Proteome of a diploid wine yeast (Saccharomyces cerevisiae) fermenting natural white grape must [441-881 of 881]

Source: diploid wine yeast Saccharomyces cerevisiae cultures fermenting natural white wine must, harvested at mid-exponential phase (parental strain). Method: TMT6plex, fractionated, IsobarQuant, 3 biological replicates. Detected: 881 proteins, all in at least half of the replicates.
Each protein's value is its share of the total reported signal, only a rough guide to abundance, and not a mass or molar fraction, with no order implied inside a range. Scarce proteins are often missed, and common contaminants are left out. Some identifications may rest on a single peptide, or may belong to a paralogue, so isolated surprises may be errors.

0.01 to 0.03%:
Gene,Protein
AAC3,"ADP,ATP carrier protein 3"
ACS1,Acetyl-coenzyme A synthetase 1
ADE17,Bifunctional purine biosynthesis protein ADE17
ADE6,Phosphoribosylformylglycinamidine synthase
ADH2,Alcohol dehydrogenase 2
ADH5,Alcohol dehydrogenase 5
AIM45,"Probable electron transfer flavoprotein subunit alpha, mitochondrial"
AIP1,Actin-interacting protein 1
AMS1,Alpha-mannosidase
ARC40,Actin-related protein 2/3 complex subunit 1
ARG7,"Arginine biosynthesis bifunctional protein ArgJ, mitochondrial"
ARX1,Probable metalloprotease ARX1
ATG42,Vacuolar serine-type carboxypeptidase ATG42
ATP15,"ATP synthase subunit epsilon, mitochondrial"
ATP18,"ATP synthase subunit J, mitochondrial"
ATP7,"ATP synthase subunit d, mitochondrial"
BDH1,"(R,R)-butanediol dehydrogenase"
BMH2,Protein BMH2
BUD21,U3 small nucleolar RNA-associated protein 16
BUD22,Bud site selection protein 22
CAB4,Phosphopantetheine adenylyltransferase
CAM1,Elongation factor 1-gamma 1
CBP6,Cytochrome B pre-mRNA-processing protein 6
CCT3,T-complex protein 1 subunit gamma
CCT4,T-complex protein 1 subunit delta
CCT6,T-complex protein 1 subunit zeta
CDC12,Cell division control protein 12
CDC14,Tyrosine-protein phosphatase CDC14
CDC3,Cell division control protein 3
CDC42,Cell division control protein 42
CHZ1,Histone H2A.Z-specific chaperone CHZ1
CLC1,Clathrin light chain
CLU1,Clustered mitochondria protein 1
COP1,Coatomer subunit alpha
COX17,Cytochrome c oxidase copper chaperone
CPS1,Carboxypeptidase S
CRM1,Exportin-1
CRP1,Cruciform DNA-recognizing protein 1
CTR9,RNA polymerase-associated protein CTR9
CTT1,Catalase T
CUE5,Ubiquitin-binding protein CUE5
CYC7,Cytochrome c isoform 2
DBP3,ATP-dependent RNA helicase DBP3
DCS2,Inactive diphosphatase DCS2
DDP1,Diphosphoinositol polyphosphate phosphohydrolase DDP1
DLD3,D-2-hydroxyglutarate--pyruvate transhydrogenase DLD3
DTD1,D-aminoacyl-tRNA deacylase
DUT1,Deoxyuridine 5'-triphosphate nucleotidohydrolase
ECM15,UPF0045 protein ECM15
EHD3,Small ribosomal subunit protein mS47
EMC10,Endoplasmic reticulum membrane protein complex subunit 10
ERG10,Acetyl-CoA acetyltransferase
ERG12,Mevalonate kinase
ERG25,C-4 methylsterol oxidase ERG25
ERG3,Delta(7)-sterol 5(6)-desaturase ERG3
ERG8,Phosphomevalonate kinase
ERG9,Squalene synthase ERG9
FMP52,"Protein FMP52, mitochondrial"
FSF1,Sideroflexin FSF1
GCD11,Eukaryotic translation initiation factor 2 subunit gamma
GCD2,Translation initiation factor eIF2B subunit delta
GCN1,eIF-2-alpha kinase activator GCN1
GET4,Golgi to ER traffic protein 4
GGA2,ADP-ribosylation factor-binding protein GGA2
GLC3,"1,4-alpha-glucan-branching enzyme"
GLY1,Low specificity L-threonine aldolase
GPA2,Guanine nucleotide-binding protein alpha-2 subunit
GPC1,Glycerophosphocholine acyltransferase 1
GPT2,Glycerol-3-phosphate O-acyltransferase 2
GRX2,Glutaredoxin-2
GUK1,Guanylate kinase
GVP36,Protein GVP36
HCR1,Eukaryotic translation initiation factor 3 subunit J
HRK1,Serine/threonine-protein kinase HRK1
HSC82,ATP-dependent molecular chaperone HSC82
HTA1,Histone H2A.1
HXT3,Low-affinity glucose transporter HXT3
IDH1,"Isocitrate dehydrogenase [NAD] subunit 1, mitochondrial"
IGO2,mRNA stability protein IGO2
ILV3,"Dihydroxy-acid dehydratase, mitochondrial"
IOC4,ISWI one complex protein 4
IST1,Vacuolar protein sorting-associated protein IST1
IST2,Increased sodium tolerance protein 2
KES1,Oxysterol-binding protein homolog 4
KTR1,"Alpha-1,2 mannosyltransferase KTR1"
LEO1,RNA polymerase-associated protein LEO1
LEU1,3-isopropylmalate dehydratase
LHP1,La protein homolog
LHS1,Heat shock protein 70 homolog LHS1
LIA1,Deoxyhypusine hydroxylase
LSC2,"Succinate--CoA ligase [ADP-forming] subunit beta, mitochondrial"
LSO2,Protein LSO2
LYS1,"Saccharopine dehydrogenase [NAD(+), L-lysine-forming]"
MBB1,Uncharacterized protein MBB1
MCR1,NADH-cytochrome b5 reductase 2
MDH1,"Malate dehydrogenase, mitochondrial"
MDH3,"Malate dehydrogenase, peroxisomal"
MET5,Sulfite reductase [NADPH] subunit beta
MLP1,Protein MLP1
MPM1,Mitochondrial peculiar membrane protein 1
MSS116,"ATP-dependent RNA helicase MSS116, mitochondrial"
MVD1,Diphosphomevalonate decarboxylase
NAS6,Probable 26S proteasome regulatory subunit p28
NCE102,Non-classical export protein 2
NIP1,Eukaryotic translation initiation factor 3 subunit C
NOP10,H/ACA ribonucleoprotein complex subunit NOP10
NOT5,General negative regulator of transcription subunit 5
NSR1,Nuclear localization sequence-binding protein
NUP57,Nucleoporin NUP57
OLE1,Acyl-CoA desaturase 1
PAB1,"Polyadenylate-binding protein, cytoplasmic and nuclear"
PAM1,Protein PAM1
PAN1,Actin cytoskeleton-regulatory complex protein PAN1
PBP4,Protein PBP4
PCT1,Choline-phosphate cytidylyltransferase
PEX11,Peroxisomal membrane protein PMP27
PFY1,Profilin
PIM1,"Lon protease homolog, mitochondrial"
PMI40,Mannose-6-phosphate isomerase
PMT4,Dolichyl-phosphate-mannose--protein mannosyltransferase 4
POL30,Proliferating cell nuclear antigen
PRE6,Proteasome subunit alpha type-4
PRO2,Gamma-glutamyl phosphate reductase
PRY1,Protein PRY1
PUB1,Nuclear and cytoplasmic polyadenylated RNA-binding protein PUB1
PYP1,Polyol phosphate phosphatase PYP1
QCR6,"Cytochrome b-c1 complex subunit 6, mitochondrial"
RDL2,"Thiosulfate sulfurtransferase RDL2, mitochondrial"
RET2,Coatomer subunit delta
RLP7,Ribosome biogenesis protein RLP7
ROX3,Mediator of RNA polymerase II transcription subunit 19
RPL16A,Large ribosomal subunit protein uL13A
RPL1A,Large ribosomal subunit protein uL1A
RPL25,Large ribosomal subunit protein uL23
RPL37A,Large ribosomal subunit protein eL37A
RPL38,Large ribosomal subunit protein eL38
RPL42A,Large ribosomal subunit protein eL42A
RPL7A,Large ribosomal subunit protein uL30A
RPL7B,Large ribosomal subunit protein uL30B
RPL8A,Large ribosomal subunit protein eL8A
RPL9A,Large ribosomal subunit protein uL6A
RPN2,26S proteasome regulatory subunit RPN2
RPN8,26S proteasome regulatory subunit RPN8
RPO21,DNA-directed RNA polymerase II subunit RPB1
RPP2A,Large ribosomal subunit protein P2A
RPS14B,Small ribosomal subunit protein uS11B
RPS17A,Small ribosomal subunit protein eS17A
RPS24A,Small ribosomal subunit protein eS24A
RPS26B,Small ribosomal subunit protein eS26B
RPS7B,Small ribosomal subunit protein eS7B
RPT1,26S proteasome regulatory subunit 7 homolog
RPT2,26S proteasome regulatory subunit 4 homolog
RPT4,26S proteasome subunit RPT4
RPT5,26S proteasome regulatory subunit 6A
RPT6,26S proteasome regulatory subunit 8 homolog
RTF1,RNA polymerase-associated protein RTF1
RTN1,Reticulon-like protein 1
RTN2,Reticulon-like protein 2
SBP1,Single-stranded nucleic acid-binding protein
SCD6,Protein SCD6
SCL1,Proteasome subunit alpha type-1
SDH1,"Succinate dehydrogenase [ubiquinone] flavoprotein subunit, mitochondrial"
SEC11,Signal peptidase complex catalytic subunit SEC11
SEC13,Protein transport protein SEC13
SEC14,SEC14 cytosolic factor
SEC16,COPII coat assembly protein SEC16
SEC17,Alpha-soluble NSF attachment protein
SEC18,Vesicular-fusion protein SEC18
SEC23,Protein transport protein SEC23
SEC27,Coatomer subunit beta'
SER1,Phosphoserine aminotransferase
SER33,D-3-phosphoglycerate dehydrogenase 2
SES1,"Serine--tRNA ligase, cytoplasmic"
SGT2,Small glutamine-rich tetratricopeptide repeat-containing protein 2
SHB17,"Sedoheptulose 1,7-bisphosphatase"
SHE10,Outer spore wall assembly protein SHE10
SIS2,Phosphopantothenoylcysteine decarboxylase subunit SIS2
SKP1,Suppressor of kinetochore protein 1
SMT3,Ubiquitin-like protein SMT3
SNF1,Carbon catabolite-derepressing protein kinase
SPN1,Transcription factor SPN1
SRP54,Signal recognition particle subunit SRP54
SRP72,Signal recognition particle subunit SRP72
SRV2,Adenylyl cyclase-associated protein
SSA1,Heat shock protein SSA1
SSA2,Heat shock protein SSA2
SSE2,Heat shock protein homolog SSE2
STO1,Nuclear cap-binding protein complex subunit 1
SUB1,RNA polymerase II transcriptional coactivator SUB1
SYP1,Suppressor of yeast profilin deletion
TAF14,Transcription initiation factor TFIID subunit 14
TCB1,Tricalbin-1
TCP1,T-complex protein 1 subunit alpha
TDA10,Probable ATP-dependent kinase TDA10
TIF35,Eukaryotic translation initiation factor 3 subunit G
TIF5,Eukaryotic translation initiation factor 5
TIM50,Mitochondrial import inner membrane translocase subunit TIM50
TIM9,Mitochondrial import inner membrane translocase subunit TIM9
TIR1,Cold shock-induced protein TIR1
TMA17,Translation machinery-associated protein 17
TOM20,Mitochondrial import receptor subunit TOM20
TOS1,"Probable circularly permuted 1,3-beta-glucanase TOS1"
TPS3,Trehalose synthase complex regulatory subunit TPS3
TYS1,"Tyrosine--tRNA ligase, cytoplasmic"
UBC4,Ubiquitin-conjugating enzyme E2 4
URA10,Orotate phosphoribosyltransferase 2
USO1,Intracellular protein transport protein USO1
VAS1,"Valine--tRNA ligase, mitochondrial"
VPH1,"V-type proton ATPase subunit a, vacuolar isoform"
VPS4,Vacuolar protein sorting-associated protein 4
WRS1,"Tryptophan--tRNA ligase, cytoplasmic"
YBR085C-A,Uncharacterized protein YBR085C-A
YDL085C-A,SERF-like protein YDL085C-A
YDR341C,"Arginine--tRNA ligase, cytoplasmic"
YER079W,Uncharacterized protein YER079W
YGL082W,Uncharacterized protein YGL082W
YGR127W,Uncharacterized protein YGR127W
YHR020W,Putative proline--tRNA ligase YHR020W
YJL213W,Uncharacterized protein YJL213W
YJR096W,Uncharacterized oxidoreductase YJR096W
YJR142W,Uncharacterized protein YJR142W
YKT6,Synaptobrevin homolog YKT6
YML131W,Uncharacterized membrane protein YML131W
YMR090W,UPF0659 protein YMR090W
YMR226C,NADP-dependent 3-hydroxy acid dehydrogenase
YNR021W,UPF0674 endoplasmic reticulum membrane protein YNR021W
YNR034W-A,Uncharacterized protein YNR034W-A
YOR020W-A,Uncharacterized protein YOR020W-A
YPT32,GTP-binding protein YPT32/YPT11
YRB1,Ran-specific GTPase-activating protein 1
YSP3,Subtilisin-like protease 3
ZWF1,Glucose-6-phosphate 1-dehydrogenase

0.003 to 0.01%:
Symbol,Description
ABP140,tRNA(Thr) (cytosine(32)-N(3))-methyltransferase
ACO2,"Homocitrate dehydratase, mitochondrial"
ADE4,Amidophosphoribosyltransferase
ADE8,Phosphoribosylglycinamide formyltransferase
ADH3,"Alcohol dehydrogenase 3, mitochondrial"
AHA1,Hsp90 co-chaperone AHA1
AIM9,"Altered inheritance of mitochondria protein 9, mitochondrial"
ALD5,"Aldehyde dehydrogenase 5, mitochondrial"
AMD1,AMP deaminase
APD1,Actin patches distal protein 1
ARB1,ABC transporter ATP-binding protein ARB1
ARO7,Chorismate mutase
ARP2,Actin-related protein 2
ARP8,Actin-like protein ARP8
ASF1,Histone chaperone ASF1
ATG1,Serine/threonine-protein kinase ATG1
ATG27,Autophagy-related protein 27
ATG38,PtdIns3K complex I subunit atg38
ATP3,"ATP synthase subunit gamma, mitochondrial"
ATP4,"ATP synthase subunit 4, mitochondrial"
BAT2,"Branched-chain-amino-acid aminotransferase, cytosolic"
BUD13,Pre-mRNA-splicing factor CWC26
CAB3,Coenzyme A biosynthesis protein 3
CAP2,F-actin-capping protein subunit beta
CAR1,Arginase
CBF1,Centromere-binding protein 1
CCT2,T-complex protein 1 subunit beta
CDC10,Cell division control protein 10
CDC28,Cyclin-dependent kinase 1
CDC33,Eukaryotic translation initiation factor 4E
COX6,"Cytochrome c oxidase subunit 6, mitochondrial"
CPR6,Peptidyl-prolyl cis-trans isomerase CPR6
CSE1,Importin alpha re-exporter
CSR1,Phosphatidylinositol transfer protein CSR1
CYB5,Cytochrome b5
DOA1,Protein DOA1
DOG2,2-deoxyglucose-6-phosphate phosphatase 2
DPM1,Dolichol-phosphate mannosyltransferase
EBP2,rRNA-processing protein EBP2
ECM14,Inactive metallocarboxypeptidase ECM14
ECM38,Glutathione hydrolase proenzyme
ERG27,3-keto-steroid reductase ERG27
ESF1,Pre-rRNA-processing protein ESF1
ETR1,"Enoyl-[acyl-carrier-protein] reductase, mitochondrial"
FAA3,Long-chain-fatty-acid--CoA ligase 3
FAA4,Long-chain-fatty-acid--CoA ligase 4
FDC1,Ferulic acid decarboxylase 1
FSH1,Family of serine hydrolases 1
FYV8,Protein FYV8
GAD1,Glutamate decarboxylase
GCY1,Glycerol 2-dehydrogenase (NADP(+))
GET3,ATPase GET3
GGC1,Mitochondrial GTP/GDP carrier protein 1
GIM4,Prefoldin subunit 2
GSF2,Glucose-signaling factor 2
GUA1,GMP synthase [glutamine-hydrolyzing]
GYP5,GTPase-activating protein GYP5
HEM15,"Ferrochelatase, mitochondrial"
HSP30,30 kDa heat shock protein
HTZ1,Histone H2A.Z
IDH2,"Isocitrate dehydrogenase [NAD] subunit 2, mitochondrial"
IDI1,Isopentenyl-diphosphate delta-isomerase
IDP1,"Isocitrate dehydrogenase [NADP], mitochondrial"
ILV2,"Acetolactate synthase catalytic subunit, mitochondrial"
IMD4,Inosine-5'-monophosphate dehydrogenase 4
IMH1,Golgin IMH1
IMP4,U3 small nucleolar ribonucleoprotein protein IMP4
ITC1,Imitation switch two complex protein 1
KAP95,Importin subunit beta-1
KGD2,"Dihydrolipoyllysine-residue succinyltransferase component of 2-oxoglutarate dehydrogenase complex, mitochondrial"
KRE9,Cell wall synthesis protein KRE9
KRI1,Protein KRI1
LAP3,"Cysteine proteinase 1, mitochondrial"
LSP1,Sphingolipid long chain base-responsive protein LSP1
LYS4,"Homoaconitase, mitochondrial"
MAK21,Ribosome biogenesis protein MAK21
MES1,"Methionine--tRNA ligase, cytoplasmic"
MGE1,"GrpE protein homolog, mitochondrial"
MNP1,Large ribosomal subunit protein bL12m
MRH1,Protein MRH1
MRP20,Large ribosomal subunit protein uL23m
MRP8,Uncharacterized protein MRP8
MRPL20,Large ribosomal subunit protein mL58
MSC1,Meiotic sister chromatid recombination protein 1
MYO2,Myosin-2
NAB3,Nuclear polyadenylated RNA-binding protein 3
NAT1,N-terminal acetyltransferase A complex subunit NAT1
NEW1,[NU+] prion formation protein 1
NHP6A,Non-histone chromosomal protein 6A
NOG1,Nucleolar GTP-binding protein 1
NOP2,25S rRNA (cytosine(2870)-C(5))-methyltransferase
PAA1,Polyamine N-acetyltransferase 1
PDX1,"Pyruvate dehydrogenase complex protein X component, mitochondrial"
PHB1,Prohibitin-1
PNG1,Peptide-N(4)-(N-acetyl-beta-glucosaminyl)asparagine amidase
PRD1,Saccharolysin
PRE1,Proteasome subunit beta type-4
PRE5,Proteasome subunit alpha type-6
PRE9,Proteasome subunit alpha type-3
PRM15,Phosphoribomutase
PRT1,Eukaryotic translation initiation factor 3 subunit B
PTH2,Peptidyl-tRNA hydrolase 2
PTR3,SPS-sensor component PTR3
PUP2,Proteasome subunit alpha type-5
PUT2,"Delta-1-pyrroline-5-carboxylate dehydrogenase, mitochondrial"
RAX2,Bud site selection protein RAX2
RBG2,Ribosome-interacting GTPase 2
RCN2,Regulator of calcineurin 2
RGI1,Respiratory growth induced protein 1
RIM1,"Single-stranded DNA-binding protein RIM1, mitochondrial"
RPC37,DNA-directed RNA polymerase III subunit RPC5
RPC53,DNA-directed RNA polymerase III subunit RPC4
RPL19A,Large ribosomal subunit protein eL19A
RPL27A,Large ribosomal subunit protein eL27A
RPL28,Large ribosomal subunit protein uL15
RPL36A,Large ribosomal subunit protein eL36A
RPL37B,Large ribosomal subunit protein eL37B
RPL8B,Large ribosomal subunit protein eL8B
RPN11,Ubiquitin carboxyl-terminal hydrolase RPN11
RPN3,26S proteasome regulatory subunit RPN3
RPN7,26S proteasome regulatory subunit RPN7
RPN9,26S proteasome regulatory subunit RPN9
RPS1A,Small ribosomal subunit protein eS1A
RPT3,26S proteasome regulatory subunit 6B homolog
RSP5,E3 ubiquitin-protein ligase RSP5
RTS3,Protein phosphatase type 2A regulatory subunit RTS3
SAC1,Phosphatidylinositol-3-phosphatase SAC1
SAM4,Homocysteine S-methyltransferase 2
SAS10,Something about silencing protein 10
SEC20,Protein transport protein SEC20
SEC26,Coatomer subunit beta
SER2,Phosphoserine phosphatase
SFH5,Phosphatidylinositol transfer protein SFH5
SHE3,SWI5-dependent HO expression protein 3
SHE9,"Sensitive to high expression protein 9, mitochondrial"
SHM1,"Serine hydroxymethyltransferase, mitochondrial"
SHR3,Secretory component protein SHR3
SIP2,SNF1 protein kinase subunit beta-2
SPE3,Spermidine synthase SPE3
SSD1,Protein SSD1
SUR2,Sphingolipid C4-hydroxylase SUR2
TAF12,SAGA complex/transcription factor TFIID complex subunit TAF12
THI4,Thiamine thiazole synthase
TIF4632,Eukaryotic initiation factor 4F subunit p130
TIM13,Mitochondrial import inner membrane translocase subunit TIM13
TMA10,Translation machinery-associated protein 10
TPD3,Protein phosphatase PP2A regulatory subunit A
TPM2,Tropomyosin-2
TWF1,Twinfilin-1
TY1B-NL1,Transposon Ty1-NL1 Gag-Pol polyprotein
UBP6,Ubiquitin carboxyl-terminal hydrolase 6
UFD1,Ubiquitin fusion degradation protein 1
URA6,Uridylate kinase
UTP7,U3 small nucleolar RNA-associated protein 7
VPS21,Vacuolar protein sorting-associated protein 21
VPS5,Vacuolar protein sorting-associated protein 5
VPS54,Vacuolar protein sorting-associated protein 54
VRP1,Verprolin
WBP1,Dolichyl-diphosphooligosaccharide--protein glycosyltransferase subunit WBP1
YBR053C,Uncharacterized protein YBR053C
YBR056W,Uncharacterized glycosyl hydrolase YBR056W
YCK2,Casein kinase I homolog 2
YET3,Endoplasmic reticulum transmembrane protein 3
YHR097C,Uncharacterized protein YHR097C
YKR018C,IML2-like protein YKR018C
YLH47,"LETM1 domain-containing protein YLH47, mitochondrial"
YLR413W,Cell membrane protein YLR413W
YLR419W,Putative ATP-dependent RNA helicase YLR419W
YML020W,Uncharacterized protein YML020W
YNL247W,Cysteine--tRNA ligase
YPT31,GTP-binding protein YPT31/YPT8

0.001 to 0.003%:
Gene,Name
AFG2,ATPase family gene 2 protein
BDP1,Transcription factor TFIIIB component B''
CCT7,T-complex protein 1 subunit eta
CSE2,Mediator of RNA polymerase II transcription subunit 9
DFM1,DER1-like family member protein 1
EFM5,Protein-lysine N-methyltransferase EFM5
EGD2,Nascent polypeptide-associated complex subunit alpha
ENT2,Epsin-2
ERG2,C-8 sterol isomerase ERG2
GRH1,GRASP65 homolog protein 1
LOC1,60S ribosomal subunit assembly/export protein LOC1
LSM4,LSM complex subunit LSM4
MAP2,Methionine aminopeptidase 2
MKT1,Post-transcriptional regulator MKT1
MRPL4,Large ribosomal subunit protein uL29m
MRPS9,Small ribosomal subunit protein uS9m
MSS51,"Protein MSS51, mitochondrial"
NAT2,Putative N-terminal acetyltransferase 2
OSH3,Oxysterol-binding protein homolog 3
OSH6,Oxysterol-binding protein homolog 6
PAL1,Protein PAL1
PAN5,2-dehydropantoate 2-reductase
PIL1,Sphingolipid long chain base-responsive protein PIL1
PYC2,Pyruvate carboxylase 2
RGD1,RHO GTPase-activating protein RGD1
RPB11,DNA-directed RNA polymerase II subunit RPB11
RPL31A,Large ribosomal subunit protein eL31A
RPL9B,Large ribosomal subunit protein uL6B
SEC24,Protein transport protein SEC24
SPT5,Transcription elongation factor SPT5
SSO2,Protein SSO2
TEF4,Elongation factor 1-gamma 2
TFA2,Transcription initiation factor IIE subunit beta
TIF6,Eukaryotic translation initiation factor 6
UTP14,U3 small nucleolar RNA-associated protein 14
YDR476C,Uncharacterized protein YDR476C
YGL242C,Ankyrin repeat-containing protein YGL242C

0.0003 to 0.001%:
Gene,Description
DED81,"Asparagine--tRNA ligase, cytoplasmic"